Flagellar attachment zone protein 1 (FAZ1) in Trypanosoma brucei

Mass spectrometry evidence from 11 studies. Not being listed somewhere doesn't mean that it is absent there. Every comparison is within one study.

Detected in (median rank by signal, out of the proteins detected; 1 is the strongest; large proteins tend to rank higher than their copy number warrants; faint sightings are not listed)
* bloodstream form; #180 of 3900 (1 study)
* bloodstream-form parasites (Trypanosoma brucei brucei with Mus musculus); #260 of 5300 (1 study)
* cultured cells; #230 of 3100 (6 studies, 170 to 530)

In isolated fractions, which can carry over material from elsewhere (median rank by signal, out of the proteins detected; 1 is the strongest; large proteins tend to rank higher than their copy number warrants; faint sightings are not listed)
* cultured cells, mitochondria-enriched fraction; #160 of 3000 (2 studies, 150 to 170)

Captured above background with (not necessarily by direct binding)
* anti-myc pull-downs from procyclic Trypanosoma brucei cells; KMP11-Myc pull-down vs uninduced control pull-down: 5.8× (n=3)